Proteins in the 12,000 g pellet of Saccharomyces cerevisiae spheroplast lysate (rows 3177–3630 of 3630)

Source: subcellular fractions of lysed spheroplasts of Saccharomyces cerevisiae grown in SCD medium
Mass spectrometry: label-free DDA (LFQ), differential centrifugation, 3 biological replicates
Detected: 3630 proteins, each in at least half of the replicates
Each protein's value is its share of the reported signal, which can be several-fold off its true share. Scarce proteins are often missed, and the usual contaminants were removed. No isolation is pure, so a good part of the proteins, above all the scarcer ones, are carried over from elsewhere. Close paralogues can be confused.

rank,symbol,abundance (ppm),detected in,usual location
3177,UBP5,11,3/3,
3178,BUD9,11,3/3,cell membrane and bud neck
3179,GRE2,11,3/3,cytoplasm and nucleus
3180,RTP1,11,3/3,cytoplasm
3181,YML131W,11,3/3,membrane
3182,SIA1,11,3/3,
3183,UAF30,11,3/3,nucleus and nucleolus
3184,IQG1,11,2/3,bud neck
3185,MET8,11,3/3,
3186,GID8,11,3/3,nucleus and cytoplasm
3187,PIH1,11,3/3,cytoplasm and nucleus
3188,TOP3,11,3/3,
3189,CLB2,11,3/3,
3190,YOR389W,11,2/3,secreted
3191,TDA5,11,3/3,mitochondrion
3192,NNR1,11,3/3,cytoplasm and mitochondrion
3193,URC2,11,3/3,cytoplasm and nucleus
3194,SWC5,11,3/3,nucleus
3195,PTR3,11,3/3,cell membrane
3196,SNU56,11,3/3,nucleus
3197,RAD5,11,3/3,cytoplasm and nucleus
3198,SUC2,11,3/3,cytoplasm and secreted
3199,DPH6,11,3/3,cytoplasm
3200,MTC4,11,3/3,membrane and cytoplasm
3201,MRPL35,11,2/3,mitochondrion
3202,GPI1,11,3/3,membrane
3203,CWC15,11,3/3,nucleus
3204,YGR017W,11,3/3,
3205,SAP185,11,3/3,
3206,CPD1,11,3/3,Golgi
3207,URH1,11,3/3,cytoplasm and nucleus
3208,SPO7,11,3/3,endoplasmic reticulum and nucleus
3209,TDA9,11,3/3,nucleus
3210,OTU1,11,3/3,cytoplasm and nucleus
3211,BCD1,11,3/3,nucleus
3212,RQC1,11,3/3,cytoplasm
3213,SNT309,11,3/3,nucleus
3214,PPG1,11,3/3,
3215,NAF1,11,3/3,nucleus
3216,LSM8,11,3/3,nucleus and cytoplasm
3217,KAP114,11,3/3,cytoplasm and nucleus
3218,GYP1,11,3/3,Golgi
3219,GON7,11,3/3,nucleus and chromosome
3220,CUL3,10,3/3,
3221,POP8,10,2/3,nucleus
3222,TIP41,10,3/3,cytoplasm and nucleus
3223,AIR1,10,3/3,cytoplasm and nucleus
3224,CDC23,10,3/3,nucleus and chromosome
3225,YGL108C,10,3/3,cytoplasm and cytosol
3226,NEM1,10,3/3,endoplasmic reticulum and nucleus
3227,APC2,10,3/3,cytoplasm and nucleus
3228,MNT4,10,3/3,membrane
3229,MXR2,10,3/3,
3230,PPM1,10,3/3,
3231,PRP5,10,2/3,nucleus
3232,KCC4,10,3/3,bud neck
3233,SRS2,10,3/3,nucleus
3234,YCL049C,10,3/3,
3235,PKH3,10,3/3,
3236,FBP26,10,3/3,
3237,SYT1,10,3/3,cytoplasm
3238,SET5,10,3/3,nucleus and chromosome
3239,AMN1,10,3/3,cytoplasm and nucleus
3240,VIR1,10,3/3,cytoplasm and nucleus
3241,DCC1,10,3/3,
3242,PTC1,10,2/3,peroxisome
3243,SCM4,10,2/3,membrane
3244,CHS6,10,3/3,Golgi
3245,PTP3,10,3/3,cytoplasm
3246,NCS6,10,3/3,cytoplasm and mitochondrion
3247,SFL1,10,3/3,nucleus
3248,DAD1,10,3/3,nucleus and cytoplasm
3249,PPA2,10,3/3,mitochondrion
3250,MBP1,10,3/3,nucleus
3251,NBP35,10,3/3,cytoplasm and nucleus
3252,YOL075C,10,3/3,membrane
3253,CCP1,10,3/3,mitochondrion
3254,YER034W,9.9,3/3,
3255,YLL054C,9.9,3/3,nucleus
3256,ADI1,9.9,3/3,cytoplasm and nucleus
3257,YLR352W,9.8,3/3,
3258,YGP1,9.8,3/3,secreted
3259,SAE2,9.8,3/3,cytoplasm and nucleus
3260,RGL1,9.8,3/3,
3261,ECT1,9.8,3/3,cytoplasm and nucleus
3262,TUB4,9.8,3/3,cytoplasm and cytoskeleton
3263,REX3,9.8,3/3,cytoplasm and nucleus
3264,FAR3,9.8,3/3,endoplasmic reticulum
3265,CTK1,9.8,3/3,nucleus and nucleolus
3266,MUS81,9.7,3/3,nucleus
3267,SKP2,9.7,3/3,cytoplasm
3268,BNA7,9.7,3/3,
3269,MSL1,9.7,3/3,nucleus
3270,EFM2,9.7,3/3,cytoplasm
3271,TDH1,9.6,3/3,cytoplasm
3272,COX17,9.6,3/3,mitochondrion
3273,PPS1,9.6,2/3,
3274,ESC8,9.6,3/3,cytoplasm and nucleus
3275,PEX2,9.6,2/3,peroxisome
3276,ATR1,9.5,3/3,membrane
3277,GAL80,9.5,3/3,
3278,SNU23,9.5,3/3,nucleus
3279,PTK1,9.5,3/3,
3280,STE7,9.5,3/3,
3281,SCD5,9.5,3/3,membrane
3282,GCR2,9.5,3/3,nucleus
3283,ICT1,9.4,3/3,
3284,SPC97,9.4,3/3,nucleus and cytoplasm
3285,YGL039W,9.3,3/3,
3286,BUD7,9.3,2/3,Golgi
3287,YKL091C,9.3,3/3,
3288,MLH1,9.3,3/3,nucleus
3289,OCA6,9.3,2/3,cytoplasm
3290,NTC20,9.3,3/3,nucleus
3291,TMA17,9.2,2/3,cytoplasm and nucleus
3292,CDC34,9.2,3/3,cytoplasm and nucleus
3293,FIS1,9.2,3/3,mitochondrion
3294,SFP1,9.1,3/3,cytoplasm and nucleus
3295,TMA10,9.1,2/3,cytoplasm and nucleus
3296,DEG1,9.1,3/3,nucleus
3297,KCS1,9.1,3/3,cytoplasm
3298,BAT2,9.1,3/3,cytoplasm
3299,YLR173W,9.1,3/3,membrane
3300,SAD1,9.1,3/3,nucleus
3301,YPR127W,9.1,2/3,cytoplasm and nucleus
3302,POP1,9,3/3,cytoplasm and nucleus
3303,TFB6,9,3/3,cytoplasm and nucleus
3304,PSD2,9,3/3,Golgi and endosome membrane
3305,ETP1,9,2/3,cytoplasm
3306,PSF2,9,2/3,nucleus
3307,ISY1,9,3/3,cytoplasm and nucleus
3308,MMM1,9,3/3,endoplasmic reticulum
3309,YAE1,8.9,3/3,cytoplasm and nucleus
3310,MPP6,8.9,3/3,nucleus
3311,MTO1,8.9,3/3,mitochondrion
3312,URK1,8.9,3/3,cytoplasm and nucleus
3313,AHC1,8.9,3/3,cytoplasm and nucleus
3314,INP51,8.9,2/3,cytoplasm and cytoskeleton
3315,PET117,8.9,2/3,mitochondrion
3316,LAM6,8.9,3/3,endoplasmic reticulum
3317,SML1,8.9,3/3,nucleus and cytoplasm
3318,UNG1,8.9,3/3,mitochondrion and nucleus
3319,CIA1,8.9,3/3,cytoplasm and nucleus
3320,CTF13,8.8,3/3,nucleus and chromosome
3321,YJL068C,8.8,3/3,cytoplasm
3322,MFG1,8.8,3/3,nucleus
3323,SSY5,8.8,3/3,cell membrane
3324,BUB2,8.7,3/3,cytoplasm and cytoskeleton
3325,SAC3,8.7,3/3,nucleus
3326,EDC1,8.7,3/3,cytoplasm
3327,YDR248C,8.7,3/3,cytoplasm
3328,YKR078W,8.7,3/3,
3329,SNG1,8.7,3/3,membrane
3330,UBA2,8.6,3/3,nucleus
3331,VID30,8.6,3/3,nucleus and cytoplasm
3332,YDL144C,8.5,3/3,cytoplasm and nucleus
3333,YOR131C,8.5,3/3,cytoplasm and nucleus
3334,ATE1,8.5,2/3,cytoplasm
3335,SBE2,8.5,3/3,Golgi
3336,RNH201,8.5,3/3,cytoplasm and nucleus
3337,TAE1,8.5,3/3,cytoplasm
3338,HSM3,8.5,3/3,cytoplasm
3339,SLU7,8.5,3/3,nucleus
3340,ESBP6,8.5,3/3,endoplasmic reticulum
3341,TRF5,8.4,3/3,nucleus and nucleolus
3342,YLR177W,8.4,3/3,cytoplasm
3343,SYF1,8.4,3/3,nucleus
3344,VHS3,8.4,3/3,
3345,MON1,8.4,2/3,endosome and multivesicular body membrane
3346,DOA4,8.4,3/3,cytoplasm and late endosome membrane
3347,RNH203,8.4,3/3,cytoplasm and nucleus
3348,VMS1,8.4,3/3,cytoplasm and mitochondrion
3349,PSK2,8.4,3/3,cytoplasm
3350,CTF4,8.3,3/3,nucleus
3351,ATG22,8.3,3/3,vacuole
3352,VTA1,8.3,3/3,cytoplasm and endosome membrane
3353,ERV1,8.2,3/3,mitochondrion
3354,YAP3,8.2,3/3,cytoplasm and nucleus
3355,PZF1,8.2,2/3,nucleus
3356,RAM1,8.2,3/3,cytoplasm
3357,YDR444W,8.2,3/3,cytoplasm
3358,JJJ1,8.1,3/3,nucleus
3359,ETR1,8.1,3/3,mitochondrion
3360,JJJ2,8.1,3/3,cytoplasm and nucleus
3361,YPL067C,8.1,2/3,cytoplasm
3362,OAF1,8.1,3/3,nucleus
3363,APC4,8.1,3/3,cytoplasm and nucleus
3364,FRE8,8.1,3/3,membrane
3365,LAM5,8.1,3/3,endoplasmic reticulum
3366,LRE1,8,3/3,
3367,SHQ1,8,3/3,nucleus
3368,SAK1,8,3/3,cytoplasm
3369,MKS1,8,3/3,nucleus
3370,RFX1,8,3/3,
3371,MHF2,7.9,2/3,
3372,HLR1,7.9,2/3,cytoplasm
3373,STB6,7.9,2/3,
3374,ASH1,7.9,3/3,nucleus
3375,FRT1,7.9,3/3,endoplasmic reticulum
3376,NUP42,7.8,3/3,nucleus and nuclear pore complex
3377,RAD33,7.8,3/3,nucleus
3378,PDE1,7.8,3/3,
3379,RBK1,7.8,3/3,cytoplasm and nucleus
3380,FAU1,7.8,2/3,mitochondrion
3381,CWC24,7.8,2/3,nucleus
3382,MSH3,7.7,3/3,nucleus
3383,PEX6,7.7,3/3,cytoplasm and cytosol
3384,GPM3,7.7,3/3,
3385,YGR111W,7.7,3/3,
3386,GGA1,7.7,3/3,Golgi
3387,BEM4,7.6,3/3,nucleus and cytoplasm
3388,TDP1,7.6,2/3,nucleus
3389,PRP4,7.6,2/3,nucleus
3390,FMP10,7.6,2/3,mitochondrion
3391,KIP2,7.5,3/3,cytoplasm and cytoskeleton
3392,STB1,7.5,3/3,cytoplasm and nucleus
3393,AVT6,7.5,2/3,vacuole
3394,ZDS2,7.5,2/3,
3395,YHR202W,7.5,3/3,vacuole
3396,YGK1,7.5,3/3,
3397,MGS1,7.5,3/3,nucleus
3398,PLP1,7.5,3/3,cytoplasm
3399,APC9,7.5,2/3,cytoplasm and nucleus
3400,CAD1,7.4,3/3,cytoplasm and nucleus
3401,ZRG8,7.4,3/3,cytoplasm and bud
3402,YEL025C,7.4,3/3,membrane
3403,PEP7,7.4,3/3,vacuole
3404,YBP2,7.4,3/3,cytoplasm
3405,YML096W,7.4,2/3,cytoplasm
3406,ALG7,7.3,2/3,endoplasmic reticulum
3407,RIB2,7.3,3/3,cytoplasm
3408,MSB3,7.3,2/3,cytoplasm and bud
3409,ZNG1,7.3,3/3,
3410,KIN28,7.3,3/3,nucleus
3411,SHE4,7.3,3/3,cytoplasm
3412,YIL001W,7.3,2/3,
3413,NIS1,7.2,2/3,bud neck and cytoplasm
3414,VAR1,7.2,2/3,mitochondrion
3415,GTF1,7.2,2/3,mitochondrion
3416,YJR096W,7.2,2/3,
3417,DAS2,7.2,3/3,cytoplasm and nucleus
3418,LGE1,7.1,3/3,nucleus
3419,BFA1,7.1,3/3,cytoplasm and cytoskeleton
3420,OXR1,7.1,2/3,mitochondrion
3421,DOC1,7.1,2/3,cytoplasm and nucleus
3422,BRE2,7,3/3,nucleus and chromosome
3423,DAD3,7,3/3,nucleus and cytoplasm
3424,RAD18,7,2/3,nucleus
3425,SNU66,6.9,2/3,nucleus
3426,DLD2,6.9,3/3,mitochondrion
3427,ATG18,6.9,3/3,preautophagosomal structure membrane and vacuole
3428,VHR1,6.9,3/3,cytoplasm and nucleus
3429,POA1,6.9,2/3,
3430,DPB11,6.9,3/3,nucleus
3431,APM2,6.9,2/3,Golgi and early endosome membrane
3432,ESC1,6.8,3/3,nucleus
3433,ARK1,6.8,3/3,cytoplasm and cytoskeleton
3434,SLM5,6.8,2/3,mitochondrion
3435,SPC72,6.8,3/3,cytoplasm and cytoskeleton
3436,MOD5,6.7,2/3,cytoplasm and mitochondrion
3437,HOS1,6.7,3/3,nucleus
3438,OM14,6.7,3/3,mitochondrion
3439,EAF6,6.7,2/3,nucleus
3440,DAM1,6.7,3/3,nucleus and cytoplasm
3441,NDC80,6.6,3/3,nucleus and chromosome
3442,ATG13,6.6,3/3,cytoplasm and preautophagosomal structure
3443,NBP1,6.5,3/3,
3444,HIS2,6.5,2/3,
3445,ATG40,6.5,2/3,endoplasmic reticulum and preautophagosomal structure membrane
3446,BCK2,6.4,2/3,
3447,YPL257W,6.4,2/3,membrane
3448,BET4,6.4,3/3,
3449,AIM9,6.4,3/3,mitochondrion
3450,SSN8,6.4,3/3,nucleus
3451,PLB2,6.3,2/3,secreted and cell wall
3452,DIG2,6.3,2/3,nucleus
3453,SPT23,6.3,3/3,
3454,CDC5,6.3,3/3,cytoplasm and cytoskeleton
3455,SGE1,6.3,2/3,membrane
3456,REX2,6.3,3/3,mitochondrion
3457,MPS2,6.3,2/3,nucleus and cytoplasm
3458,MGT1,6.3,2/3,nucleus
3459,YBL055C,6.3,3/3,cytoplasm
3460,AVO2,6.3,3/3,cell membrane and vacuole
3461,CDC8,6.3,3/3,
3462,ENV11,6.2,3/3,nucleus
3463,COS10,6.2,3/3,membrane
3464,GYP7,6.2,3/3,cytoplasm
3465,DOT1,6.2,3/3,nucleus
3466,IST3,6.2,3/3,cytoplasm and nucleus
3467,YRB30,6.2,3/3,cytoplasm and nucleus
3468,APC5,6.1,3/3,nucleus
3469,RDS2,6.1,2/3,cytoplasm and nucleus
3470,YIH1,6.1,3/3,cytoplasm and nucleus
3471,YER010C,6.1,2/3,
3472,SIW14,6.1,3/3,cytoplasm
3473,AIR2,6,3/3,nucleus
3474,SWC7,6,2/3,nucleus
3475,CDD1,6,2/3,
3476,YPL034W,6,2/3,
3477,ATG9,6,3/3,preautophagosomal structure membrane and cytoplasmic vesicle membrane
3478,TIM8,6,2/3,mitochondrion
3479,FYV6,5.9,3/3,nucleus and chromosome
3480,TYW3,5.9,3/3,
3481,MRPL50,5.9,2/3,mitochondrion
3482,ABZ2,5.8,3/3,cytoplasm
3483,MSB2,5.8,2/3,cell membrane
3484,MET10,5.8,3/3,
3485,SIR1,5.8,3/3,nucleus and chromosome
3486,SEN34,5.8,3/3,nucleus and endomembrane system
3487,MDM1,5.8,3/3,cytoplasm
3488,RRD1,5.8,2/3,cytoplasm and nucleus
3489,CIN2,5.7,2/3,cytoplasm and cytoskeleton
3490,WSC2,5.5,2/3,cell membrane
3491,SDC1,5.5,2/3,nucleus
3492,YBR053C,5.5,3/3,
3493,RRT2,5.5,2/3,cytoplasm and endosome
3494,BTS1,5.4,3/3,cytoplasm
3495,IKS1,5.4,2/3,
3496,OKP1,5.4,3/3,nucleus and chromosome
3497,HRT3,5.4,3/3,
3498,SPC19,5.2,3/3,nucleus and cytoplasm
3499,OCA2,5.2,2/3,cytoplasm
3500,COA6,5.2,2/3,cytoplasm and nucleus
3501,SPP1,5.2,3/3,nucleus
3502,YPR153W,5.1,2/3,membrane
3503,SAS2,5.1,2/3,cytoplasm and nucleus
3504,MAC1,5.1,2/3,nucleus
3505,PAH1,5,2/3,cytoplasm and nucleus
3506,TEL1,5,2/3,nucleus and chromosome
3507,PEX1,5,2/3,cytoplasm and cytosol
3508,RRN6,5,2/3,cytoplasm and nucleus
3509,RAM2,5,3/3,cytoplasm
3510,PEX7,5,2/3,cytoplasm and cytosol
3511,SAP155,4.9,3/3,cytoplasm
3512,SLO1,4.9,2/3,
3513,CTF8,4.9,2/3,nucleus
3514,YNL040W,4.8,3/3,
3515,AIM20,4.8,2/3,vacuole
3516,MIC60,4.8,2/3,mitochondrion
3517,JJJ3,4.7,3/3,cytoplasm and nucleus
3518,MTC6,4.7,2/3,membrane
3519,YJR112W-A,4.7,2/3,membrane
3520,CDC40,4.7,2/3,nucleus
3521,ALT1,4.6,2/3,mitochondrion
3522,TEL2,4.6,2/3,nucleus and chromosome
3523,DLT1,4.6,2/3,membrane
3524,ASI2,4.6,3/3,nucleus
3525,BBP1,4.6,3/3,cytoplasm and cytoskeleton
3526,BNA5,4.5,3/3,cytoplasm and nucleus
3527,VFA1,4.5,2/3,cytoplasm and endosome
3528,MSS51,4.5,3/3,mitochondrion
3529,GRX8,4.5,2/3,cytoplasm
3530,THP1,4.5,2/3,nucleus
3531,UBP12,4.5,3/3,
3532,PRP16,4.4,3/3,nucleus
3533,AZF1,4.4,2/3,nucleus and cytoplasm
3534,RPM2,4.4,2/3,mitochondrion
3535,PSY4,4.4,2/3,nucleus
3536,SDT1,4.4,3/3,
3537,TRM12,4.3,3/3,cytoplasm
3538,YDR179W-A,4.3,2/3,
3539,MSF1,4.3,2/3,mitochondrion
3540,RAV2,4.3,2/3,cytoplasm and early endosome membrane
3541,DUS1,4.2,3/3,
3542,RSM24,4.2,2/3,mitochondrion
3543,SPC25,4.1,2/3,nucleus and chromosome
3544,VPS70,4.1,3/3,membrane
3545,NNF1,4.1,2/3,nucleus and chromosome
3546,QCR8,4.1,2/3,mitochondrion
3547,BUD8,4,2/3,cell membrane and bud tip
3548,RTS2,4,3/3,nucleus
3549,ECM7,4,2/3,membrane
3550,ERT1,4,2/3,cytoplasm and nucleus
3551,YIL055C,4,2/3,
3552,PSF1,3.9,2/3,nucleus
3553,YFR045W,3.9,2/3,mitochondrion
3554,RFM1,3.9,2/3,nucleus
3555,PKH1,3.9,2/3,
3556,DUO1,3.8,3/3,nucleus and cytoplasm
3557,RKM5,3.8,3/3,
3558,ZDS1,3.8,2/3,cytoplasm
3559,SPC98,3.8,2/3,nucleus and cytoplasm
3560,ARO9,3.8,3/3,cytoplasm
3561,INN1,3.8,2/3,bud neck
3562,MKK1,3.7,2/3,
3563,OGG1,3.7,2/3,nucleus
3564,YFR016C,3.7,3/3,
3565,ELC1,3.7,2/3,cytoplasm and nucleus
3566,YTA12,3.7,3/3,mitochondrion
3567,TCD1,3.7,3/3,mitochondrion
3568,GEP3,3.7,2/3,mitochondrion
3569,GSH1,3.6,3/3,
3570,YOR238W,3.6,2/3,cytoplasm
3571,INM1,3.5,3/3,cytoplasm and nucleus
3572,KAR1,3.5,3/3,cytoplasm and cytoskeleton
3573,DSC2,3.4,2/3,membrane
3574,TCD2,3.4,3/3,mitochondrion
3575,RMI1,3.4,2/3,cytoplasm and nucleus
3576,TDA7,3.4,2/3,vacuole
3577,AIM17,3.4,3/3,mitochondrion
3578,PHD1,3.4,3/3,nucleus
3579,ECM19,3.2,2/3,mitochondrion
3580,POP4,3.2,3/3,nucleus
3581,PHO81,3.2,3/3,cytoplasm and nucleus
3582,ISU1,3.2,2/3,mitochondrion
3583,AIM10,3.2,2/3,mitochondrion
3584,YMR130W,3.1,2/3,
3585,BUD31,3.1,2/3,nucleus
3586,ALD2,3.1,3/3,cytoplasm
3587,YKL075C,3.1,2/3,
3588,CTF3,3.1,2/3,nucleus and chromosome
3589,NTG1,3,2/3,nucleus and mitochondrion
3590,ARO10,3,3/3,cytoplasm
3591,GSY2,3,2/3,cytoplasm and cytosol
3592,BER1,2.9,2/3,cytoplasm and cytoskeleton
3593,RAD2,2.9,2/3,nucleus
3594,PET123,2.9,2/3,mitochondrion
3595,FLX1,2.9,2/3,mitochondrion
3596,XDJ1,2.9,3/3,mitochondrion
3597,YJR142W,2.9,2/3,
3598,BOL1,2.8,2/3,mitochondrion
3599,PSY2,2.8,3/3,nucleus
3600,AOS1,2.8,2/3,
3601,BUD17,2.8,2/3,cytoplasm and nucleus
3602,FOL3,2.7,2/3,cytoplasm
3603,XKS1,2.7,2/3,cytoplasm
3604,UBX5,2.7,3/3,nucleus and cytoplasm
3605,MAG1,2.6,2/3,nucleus
3606,UBP9,2.4,2/3,
3607,YGL159W,2.4,3/3,
3608,RKM1,2.4,3/3,cytoplasm and nucleus
3609,GPN2,2.3,2/3,cytoplasm
3610,ISN1,2.3,3/3,
3611,CHL1,2.3,2/3,nucleus
3612,STR2,2.1,2/3,cytoplasm and nucleus
3613,CWC22,2.1,2/3,cytoplasm and nucleus
3614,BNA3,2,2/3,cytoplasm and mitochondrion
3615,SIZ1,2,2/3,cytoplasm and nucleus
3616,MGM1,2,3/3,mitochondrion
3617,CHK1,1.9,2/3,nucleus
3618,GOR1,1.8,2/3,cytoplasm and nucleus
3619,PTP2,1.7,2/3,cytoplasm and nucleus
3620,PGM2,1.7,2/3,cytoplasm
3621,HSP31,1.7,2/3,cytoplasm and p-body
3622,ARG2,1.4,2/3,mitochondrion
3623,YML082W,1.4,3/3,
3624,EXO5,1.4,2/3,mitochondrion
3625,SMM1,1.4,2/3,cytoplasm and nucleus
3626,ROX1,1.3,2/3,nucleus
3627,HBN1,1.3,2/3,cytoplasm and nucleus
3628,CMC1,0.93,2/3,mitochondrion
3629,TRZ1,0.89,2/3,cytoplasm and nucleus
3630,GEM1,0.85,3/3,mitochondrion